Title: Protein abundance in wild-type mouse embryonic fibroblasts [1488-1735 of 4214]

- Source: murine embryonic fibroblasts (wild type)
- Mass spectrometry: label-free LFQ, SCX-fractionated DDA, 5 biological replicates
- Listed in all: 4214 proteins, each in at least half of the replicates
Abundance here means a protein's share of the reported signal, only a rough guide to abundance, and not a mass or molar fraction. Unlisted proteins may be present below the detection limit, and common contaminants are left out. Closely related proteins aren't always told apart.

Gene,Protein name,Share (ppm),Seen in
Cops8,COP9 signalosome complex subunit 8,79,5/5
Prrc2c,Protein PRRC2C,79,5/5
Sf3b2,Splicing factor 3B subunit 2,79,5/5
Rcc2,Protein RCC2,79,5/5
Sec61g,Protein transport protein Sec61 subunit gamma,79,5/5
Ufd1,Ubiquitin recognition factor in ER-associated degradation protein 1,79,5/5
Golim4,Golgi integral membrane protein 4,79,5/5
Chd4,Chromodomain-helicase-DNA-binding protein 4,79,5/5
Drg2,Developmentally-regulated GTP-binding protein 2,79,5/5
Srpra,Signal recognition particle receptor subunit alpha,79,5/5
Rcc1,Regulator of chromosome condensation,79,5/5
Isoc2a,Isochorismatase domain-containing protein 2A,79,4/5
Psph,Phosphoserine phosphatase,79,5/5
Ppp2r5d,Serine/threonine-protein phosphatase 2A 56 kDa regulatory subunit,79,5/5
Srp68,Signal recognition particle subunit SRP68,79,5/5
Ndufb8,"NADH dehydrogenase [ubiquinone] 1 beta subcomplex subunit 8, mitochondrial",79,5/5
Hspa2,Heat shock-related 70 kDa protein 2,79,5/5
Top1,DNA topoisomerase 1,79,5/5
Napg,Gamma-soluble NSF attachment protein,79,5/5
Plbd2,Putative phospholipase B-like 2,78,5/5
Lactb2,Endoribonuclease LACTB2,78,5/5
Nxn,Nucleoredoxin,78,5/5
Ctss,Cathepsin S,78,5/5
Ufc1,Ubiquitin-fold modifier-conjugating enzyme 1,78,5/5
Atp6v1c1,V-type proton ATPase subunit C 1,78,5/5
Tmed7,Transmembrane emp24 domain-containing protein 7,78,5/5
Stam,Signal transducing adapter molecule 1,78,5/5
Mroh1,Maestro heat-like repeat-containing protein family member 1,78,5/5
Pgm5,Phosphoglucomutase-like protein 5,78,5/5
Arap1,"Arf-GAP with Rho-GAP domain, ANK repeat and PH domain-containing protein 1",78,5/5
Tnks1bp1,182 kDa tankyrase-1-binding protein,77,5/5
Txn2,"Thioredoxin, mitochondrial",77,5/5
Naxd,ATP-dependent (S)-NAD(P)H-hydrate dehydratase,77,5/5
Pip4k2b,Phosphatidylinositol 5-phosphate 4-kinase type-2 beta,77,5/5
Nudt5,ADP-sugar pyrophosphatase,77,5/5
Lsm4,U6 snRNA-associated Sm-like protein LSm4,77,5/5
Dnaaf9,Dynein axonemal assembly factor 9,77,4/5
Tcea1,Transcription elongation factor A protein 1,77,5/5
Hnrnpll,Heterogeneous nuclear ribonucleoprotein L-like,77,5/5
Lrrc15,Leucine-rich repeat-containing protein 15,77,4/5
Ap3s1,AP-3 complex subunit sigma-1,77,5/5
Ripk3,Receptor-interacting serine/threonine-protein kinase 3,77,5/5
Arsb,Arylsulfatase B,77,5/5
Cd9,CD9 antigen,77,5/5
Cdc26,Anaphase-promoting complex subunit CDC26,76,5/5
Col8a1,Collagen alpha-1(VIII) chain,76,5/5
Memo1,Protein MEMO1,76,5/5
Nsun2,RNA cytosine C(5)-methyltransferase NSUN2,76,5/5
Filip1l,Filamin A-interacting protein 1-like,76,5/5
Ndufb4,NADH dehydrogenase [ubiquinone] 1 beta subcomplex subunit 4,76,5/5
Nop2,28S rRNA (cytosine-C(5))-methyltransferase,76,5/5
Etfdh,"Electron transfer flavoprotein-ubiquinone oxidoreductase, mitochondrial",76,5/5
Egfr,Epidermal growth factor receptor,75,5/5
Uchl5,Ubiquitin carboxyl-terminal hydrolase isozyme L5,75,5/5
Thop1,Thimet oligopeptidase,75,5/5
Wasf2,Actin-binding protein WASF2,75,5/5
Rdh11,Retinol dehydrogenase 11,75,5/5
Arfgap1,ADP-ribosylation factor GTPase-activating protein 1,75,5/5
Dync1li2,Cytoplasmic dynein 1 light intermediate chain 2,75,5/5
Tmx3,Protein disulfide-isomerase TMX3,75,5/5
Edc4,Enhancer of mRNA-decapping protein 4,75,5/5
Edf1,Endothelial differentiation-related factor 1,74,5/5
Myef2,Myelin expression factor 2,74,5/5
Cryab,Alpha-crystallin B chain,74,5/5
Commd3,COMM domain-containing protein 3,74,5/5
Sumf2,Inactive C-alpha-formylglycine-generating enzyme 2,74,5/5
Osbp,Oxysterol-binding protein 1,74,5/5
Mdp1,Magnesium-dependent phosphatase 1,74,5/5
Trappc12,Trafficking protein particle complex subunit 12,74,5/5
Rrp12,RRP12-like protein,74,5/5
Ppp1cc,Serine/threonine-protein phosphatase PP1-gamma catalytic subunit,74,5/5
Pfdn5,Prefoldin subunit 5,74,5/5
Timm8a1,Mitochondrial import inner membrane translocase subunit Tim8 A,74,4/5
Timm9,Mitochondrial import inner membrane translocase subunit Tim9,74,5/5
Nudt2,Bis(5'-nucleosyl)-tetraphosphatase [asymmetrical],74,5/5
Mcrip1,Mapk-regulated corepressor-interacting protein 1,74,5/5
Sdcbp,Syntenin-1,74,5/5
Aip,AH receptor-interacting protein,74,5/5
Brix1,Ribosome biogenesis protein BRX1 homolog,74,5/5
Psmd9,26S proteasome non-ATPase regulatory subunit 9,73,5/5
Thrap3,Thyroid hormone receptor-associated protein 3,73,5/5
Lsm2,U6 snRNA-associated Sm-like protein LSm2,73,5/5
Adsl,Adenylosuccinate lyase,73,5/5
Fyco1,FYVE and coiled-coil domain-containing protein 1,73,5/5
Nipsnap3b,Protein NipSnap homolog 3B,73,5/5
Faf2,FAS-associated factor 2,73,5/5
Csk,Tyrosine-protein kinase CSK,73,5/5
Eno3,Beta-enolase,73,5/5
Emilin1,EMILIN-1,73,5/5
Tspan6,Tetraspanin-6,73,5/5
Agfg1,Arf-GAP domain and FG repeat-containing protein 1,73,5/5
Inf2,Inverted formin-2,73,5/5
Tbcc,Tubulin-specific chaperone C,73,5/5
Umps,Uridine 5'-monophosphate synthase,73,5/5
Arfgap3,ADP-ribosylation factor GTPase-activating protein 3,73,5/5
Smap1,Stromal membrane-associated protein 1,73,5/5
Rbbp4,Histone-binding protein RBBP4,73,5/5
Actl6a,Actin-like protein 6A,72,5/5
Srsf10,Serine/arginine-rich splicing factor 10,72,5/5
Pmpcb,Mitochondrial-processing peptidase subunit beta,72,5/5
Magoh,Protein mago nashi homolog,72,5/5
Chordc1,Cysteine and histidine-rich domain-containing protein 1,72,5/5
Ubxn1,UBX domain-containing protein 1,72,5/5
Gosr2,Golgi SNAP receptor complex member 2,72,5/5
Larp1,La-related protein 1,72,5/5
Tsc22d4,TSC22 domain family protein 4,72,5/5
Glg1,Golgi apparatus protein 1,71,5/5
Ccar2,Cell cycle and apoptosis regulator protein 2,71,5/5
Ssbp1,"Single-stranded DNA-binding protein, mitochondrial",71,5/5
Rnf213,E3 ubiquitin-protein ligase RNF213,71,5/5
Tcirg1,V-type proton ATPase subunit a,71,5/5
Ndufs5,NADH dehydrogenase [ubiquinone] iron-sulfur protein 5,71,5/5
Sec24c,"SEC24 homolog C, COPII coat complex component",71,5/5
Scamp1,Secretory carrier-associated membrane protein 1,71,5/5
Arpc5l,Actin-related protein 2/3 complex subunit 5-like protein,71,5/5
Rbbp9,Serine hydrolase RBBP9,70,5/5
Smap,Small acidic protein,70,5/5
Zc3h15,Zinc finger CCCH domain-containing protein 15,70,5/5
Tns3,Tensin-3,70,5/5
Snx18,Sorting nexin-18,70,5/5
Ptpn23,Tyrosine-protein phosphatase non-receptor type 23,70,5/5
Glrx5,"Glutaredoxin-related protein 5, mitochondrial",70,5/5
Ndufa12,NADH dehydrogenase [ubiquinone] 1 alpha subcomplex subunit 12,70,5/5
Cyp51a1,Lanosterol 14-alpha demethylase,70,5/5
Pdcd10,Programmed cell death protein 10,69,5/5
Ddx19a,ATP-dependent RNA helicase DDX19A,69,5/5
Scamp3,Secretory carrier-associated membrane protein 3,69,5/5
Abcf2,ATP-binding cassette sub-family F member 2,69,5/5
B2m,Beta-2-microglobulin,69,5/5
Sec62,Translocation protein SEC62,69,5/5
Nudcd2,NudC domain-containing protein 2,69,5/5
Cul1,Cullin-1,69,5/5
Ipo4,Importin-4,69,5/5
Zc3hav1,Zinc finger CCCH-type antiviral protein 1,69,5/5
Slit3,Slit homolog 3 protein,69,5/5
Itgb5,Integrin beta-5,69,5/5
Hectd4,HECT domain E3 ubiquitin protein ligase 4,69,5/5
Rnf31,E3 ubiquitin-protein ligase RNF31,69,4/5
Tollip,Toll-interacting protein,69,5/5
Stau1,Double-stranded RNA-binding protein Staufen homolog 1,69,5/5
Svil,Supervillin,69,5/5
Slc25a12,"Electrogenic aspartate/glutamate antiporter SLC25A12, mitochondrial",68,5/5
Mecp2,Methyl-CpG-binding protein 2,68,5/5
Celf2,CUGBP Elav-like family member 2,68,5/5
Ethe1,"Persulfide dioxygenase ETHE1, mitochondrial",68,5/5
Rasa1,Ras GTPase-activating protein 1,68,5/5
Prkaa1,5'-AMP-activated protein kinase catalytic subunit alpha-1,68,5/5
Tuba4a,Tubulin alpha-4A chain,68,5/5
Arsa,Arylsulfatase A,68,5/5
Plgrkt,Plasminogen receptor (KT),68,5/5
Dhrs1,Dehydrogenase/reductase SDR family member 1,68,5/5
Creg1,Protein CREG1,68,4/5
Gmppa,Mannose-1-phosphate guanylyltransferase regulatory subunit alpha,68,5/5
Arhgef2,Rho guanine nucleotide exchange factor 2,68,5/5
Timm44,Mitochondrial import inner membrane translocase subunit TIM44,68,5/5
Ppfibp1,Liprin-beta-1,68,5/5
Pex19,Peroxisomal biogenesis factor 19,68,5/5
Iars2,"Isoleucine--tRNA ligase, mitochondrial",67,5/5
Nisch,Nischarin,67,5/5
Srrt,Serrate RNA effector molecule homolog,67,5/5
Mtdh,Protein LYRIC,67,5/5
Kif1a,Kinesin-like protein KIF1A,67,5/5
Ifi211/Ifi205a,Interferon-activable protein 211,67,5/5
Ppp1r7,Protein phosphatase 1 regulatory subunit 7,67,5/5
Clns1a,Methylosome subunit pICln,67,4/5
Praf2,PRA1 family protein 2,67,4/5
Enah,Protein enabled homolog,67,5/5
Dcun1d1,DCN1-like protein 1,67,5/5
Letm1,Mitochondrial proton/calcium exchanger protein,67,5/5
Epdr1,Mammalian ependymin-related protein 1,67,5/5
Ube2r2,Ubiquitin-conjugating enzyme E2 R2,67,5/5
Arl2,ADP-ribosylation factor-like protein 2,67,5/5
Dctn4,Dynactin subunit 4,67,5/5
Hsbp1,Heat shock factor-binding protein 1,67,5/5
Sorbs1,Sorbin and SH3 domain containing 1,67,5/5
Slc7a5,Large neutral amino acids transporter small subunit 1,67,4/5
Ccn2,CCN family member 2,66,5/5
Rnps1,RNA-binding protein with serine-rich domain 1,66,5/5
Rap1a,Ras-related protein Rap-1A,66,5/5
Bola2,BolA-like protein 2,66,5/5
Elp1,Elongator complex protein 1,66,5/5
Ndufa6,NADH dehydrogenase [ubiquinone] 1 alpha subcomplex subunit 6,66,5/5
Fah,Fumarylacetoacetase,66,5/5
Tmtc3,Protein O-mannosyl-transferase TMTC3,66,5/5
Nckap1,Nck-associated protein 1,66,5/5
Mcm7,DNA replication licensing factor MCM7,66,5/5
Me2,"NAD-dependent malic enzyme, mitochondrial",65,5/5
Hmox2,Heme oxygenase 2,65,5/5
Purb,Transcriptional regulator protein Pur-beta,65,5/5
Hm13,Signal peptide peptidase,65,5/5
Thbs2,Thrombospondin-2,65,5/5
Strn3,Striatin-3,65,5/5
Acbd3,Golgi resident protein GCP60,65,5/5
Bicd2,Protein bicaudal D homolog 2,65,5/5
Washc2,WASH complex subunit 2,65,5/5
Msra,Mitochondrial peptide methionine sulfoxide reductase,65,5/5
Mpst,3-mercaptopyruvate sulfurtransferase,65,5/5
Srsf11,Serine and arginine-rich splicing factor 11,65,5/5
Rab34,Ras-related protein Rab-34,65,5/5
Cops6,COP9 signalosome complex subunit 6,65,5/5
Nrdc,Nardilysin,65,5/5
Smu1,WD40 repeat-containing protein SMU1,65,5/5
Pml,Protein PML,65,5/5
Sqstm1,Sequestosome-1,65,5/5
Ythdf1,YTH domain-containing family protein 1,65,5/5
Sdf2,Stromal cell-derived factor 2,64,5/5
Pycr3,Pyrroline-5-carboxylate reductase 3,64,5/5
Aldh4a1,"Delta-1-pyrroline-5-carboxylate dehydrogenase, mitochondrial",64,5/5
Dctn3,Dynactin subunit 3,64,5/5
Trnt1,"CCA tRNA nucleotidyltransferase 1, mitochondrial",64,5/5
Ctbp1,C-terminal-binding protein 1,64,5/5
Fbn1,Fibrillin-1,64,5/5
Pcnp,PEST proteolytic signal-containing nuclear protein,64,5/5
Col4a2,Collagen alpha-2(IV) chain,64,5/5
Alg2,"Alpha-1,3/1,6-mannosyltransferase ALG2",64,5/5
Nherf1,Na(+)/H(+) exchange regulatory cofactor NHE-RF1,64,5/5
Arpin,Arpin,64,5/5
Smg1,Serine/threonine-protein kinase SMG1,64,5/5
Tmed5,Transmembrane emp24 domain-containing protein 5,64,5/5
Ilvbl,2-hydroxyacyl-CoA lyase 2,64,5/5
Grb10,Growth factor receptor-bound protein 10,63,5/5
Aco1,Cytoplasmic aconitate hydratase,63,5/5
Dcps,m7GpppX diphosphatase,63,5/5
Src,Proto-oncogene tyrosine-protein kinase Src,63,5/5
Ppp4r3a,Serine/threonine-protein phosphatase 4 regulatory subunit 3A,63,5/5
Thumpd1,THUMP domain-containing protein 1,63,5/5
Krr1,KRR1 small subunit processome component homolog,63,5/5
Snx7,Sorting nexin-7,63,5/5
Rbm25,RNA-binding protein 25,63,5/5
Ehd4,EH domain-containing protein 4,63,5/5
Ddx18,ATP-dependent RNA helicase DDX18,63,5/5
Pfas,Phosphoribosylformylglycinamidine synthase,63,5/5
Ctnnbl1,Beta-catenin-like protein 1,63,5/5
Eci2,Enoyl-CoA delta isomerase 2,63,5/5
Dennd10,DENN domain-containing protein 10,63,5/5
Prkar2a,cAMP-dependent protein kinase type II-alpha regulatory subunit,63,5/5
Aldh3a2,Aldehyde dehydrogenase family 3 member A2,63,5/5
Gnai3,Guanine nucleotide-binding protein G(i) subunit alpha-3,63,5/5
Ubfd1,Ubiquitin domain-containing protein UBFD1,63,5/5
Cherp,Calcium homeostasis endoplasmic reticulum protein,63,5/5
Atp6v1f,V-type proton ATPase subunit F,63,5/5
Hcfc1,Host cell factor 1,63,5/5
Slc44a2,Choline transporter-like protein 2,62,5/5
Hsd17b7,3-keto-steroid reductase/17-beta-hydroxysteroid dehydrogenase 7,62,5/5
Gmppb,Mannose-1-phosphate guanylyltransferase catalytic subunit beta,62,5/5
Gmpr2,GMP reductase 2,62,5/5
Gss,Glutathione synthetase,62,5/5
Tsfm,"Elongation factor Ts, mitochondrial",62,5/5